== Arabidopsis thaliana SOT11 – Cytosolic sulfotransferase 11 ==

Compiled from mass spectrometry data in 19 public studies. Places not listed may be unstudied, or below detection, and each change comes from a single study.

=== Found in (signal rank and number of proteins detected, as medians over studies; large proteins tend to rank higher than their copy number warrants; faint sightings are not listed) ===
- leaf epidermis (Arabidopsis thaliana with Fusarium graminearum) — #1400 of 3600 (1 study)
- leaf epidermis — #1600 of 3700 (1 study)
- leaf — #1600 of 2800 (1 study)
- rosette — #2200 of 4000 (2 studies, 1500 to 2900)
- shoot — #2500 of 4400 (3 studies, 1800 to 2700)
- seedling — #2800 of 5600 (8 studies, middle half 2500 to 3100)
- whole plant — #3100 of 6300 (3 studies, 2200 to 4400)

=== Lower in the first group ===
- gnat7 knockout vs wild type [rosette leaves of 7-week-old Arabidopsis thaliana Col-0 plants grown in short days]: 1.6× (n=4)
- 150 mM NaCl for 2 days vs untreated, in Col-0 [seedlings of Arabidopsis thaliana Col-0]: 3.8× (n=3)
- carbon starvation vs control with carbon [Arabidopsis thaliana Col-0 plants]: 1.7× (n=4)
- nitrogen starvation vs control with nitrogen [Arabidopsis thaliana Col-0 plants]: 2.2× (n=4)
- nitrogen starvation vs control with nitrogen, in atg5 knockout [Arabidopsis thaliana plants]: 5.6× (n=4)
- nitrogen starvation vs control with nitrogen, in atg7 knockout [Arabidopsis thaliana plants]: 3.8× (n=4)
- nitrogen starvation vs control with nitrogen, in atg8 nine-gene mutant [Arabidopsis thaliana plants]: 5.1× (n=4)

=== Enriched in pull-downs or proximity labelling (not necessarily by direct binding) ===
- GBPL3-TurboID-3HA pull-down vs wild-type control pull-down [streptavidin pull-downs from biotin-treated 7-day-old Arabidopsis thaliana seedlings]: quantified only in GBPL3 bait (n=2)